## Methanococcus maripaludis eif6 (Translation initiation factor 6) [Q6M156]

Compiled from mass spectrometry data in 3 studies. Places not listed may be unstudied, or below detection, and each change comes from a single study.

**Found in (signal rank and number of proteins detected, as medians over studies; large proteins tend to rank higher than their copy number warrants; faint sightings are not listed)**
cultured cells: rank 410 of 730 (3 studies, 410 to 460)
cultured cells (Methanococcus maripaludis with Desulfovibrio vulgaris): rank 1500 of 3000 (1 study)

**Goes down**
syntrophic coculture of Methanococcus maripaludis and Desulfovibrio vulgaris | HR2 coculture sample 300 vs ancestral coculture | 2× (n=5)